## SLC44A1 – Choline transporter-like protein, Sus scrofa [A0A5G2QAE8]

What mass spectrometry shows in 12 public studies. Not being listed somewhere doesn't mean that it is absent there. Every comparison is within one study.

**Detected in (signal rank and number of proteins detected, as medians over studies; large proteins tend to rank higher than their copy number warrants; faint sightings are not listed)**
* caudate nucleus | no. 410 of 5100 (1 study)
* lung | no. 970 of 6100 (1 study)
* proximal colon | no. 840 of 3500 (1 study)
* cecum | no. 910 of 3500 (1 study)
* distal colon | no. 1100 of 3200 (1 study)
* cerebral cortex | no. 1300 of 4600 (1 study)
* anterior pituitary cells | no. 1800 of 6400 (1 study)
* pancreatic ductal organoids | no. 2300 of 8300 (1 study)
* stomach pylorus | no. 1800 of 3000 (1 study)
* lung | no. 2400 of 4600 (1 study)
* ileum | no. 2100 of 3300 (1 study)
* pituitary gland | no. 3000 of 6400 (1 study)
* pancreas | no. 3300 of 6500 (2 studies, 2400 to 4100)
* endometrium | no. 3200 of 5100 (1 study)
* liver | no. 3600 of 5600 (1 study)

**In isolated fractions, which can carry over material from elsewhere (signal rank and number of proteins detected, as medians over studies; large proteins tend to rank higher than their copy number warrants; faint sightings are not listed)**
* gastric parietal cells, stimulation-associated vesicles | no. 360 of 2400 (1 study)
* gastric parietal cells, tubulovesicles | no. 440 of 2400 (1 study)